# Macaca mulatta AFM (Afamin)

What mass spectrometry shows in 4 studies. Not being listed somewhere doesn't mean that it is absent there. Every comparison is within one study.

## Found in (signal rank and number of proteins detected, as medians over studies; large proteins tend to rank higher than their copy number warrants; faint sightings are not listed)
• cerebrospinal fluid — no. 80 of 750 (1 study)
• seminal plasma — no. 130 of 1600 (1 study)
• femoral vein — no. 600 of 3300 (1 study)
• carotid artery — no. 770 of 4500 (1 study)
• aortic arch — no. 900 of 4800 (1 study)
• femoral artery — no. 860 of 3500 (1 study)
• uterus — no. 1000 of 4800 (1 study)
• lung — no. 1200 of 6200 (1 study)
• facial skin — no. 1100 of 3400 (1 study)
• ovary — no. 1300 of 4400 (1 study)
• skin of back — no. 1500 of 5300 (1 study)
• thyroid gland — no. 1500 of 5000 (1 study)
• heart — no. 1200 of 3300 (1 study)
• stomach — no. 1900 of 6600 (1 study)
• fallopian tube — no. 1900 of 6400 (1 study)
• cecum — no. 2100 of 6500 (1 study)
• pituitary gland — no. 2200 of 7200 (1 study)
• kidney — no. 2000 of 5900 (1 study)
• adrenal gland — no. 2400 of 7100 (1 study)
• ileocecum — no. 2100 of 5300 (1 study)
• liver — no. 2200 of 4900 (1 study)
• thymus — no. 2800 of 6800 (1 study)
• pancreas — no. 2700 of 5300 (1 study)
• spleen — no. 3000 of 6400 (1 study)
• duodenum — no. 3000 of 5900 (1 study)

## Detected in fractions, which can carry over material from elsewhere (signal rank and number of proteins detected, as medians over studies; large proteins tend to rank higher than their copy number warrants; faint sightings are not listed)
• amniotic fluid, depleted of abundant proteins — no. 34 of 1300 (1 study)

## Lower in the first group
• gestation day 110 vs day 85, in albumin-depleted amniotic fluid from pregnant rhesus macaques: 1.7x (n=7)
• gestation day 135 vs day 85, in albumin-depleted amniotic fluid from pregnant rhesus macaques: 1.8x (n=7)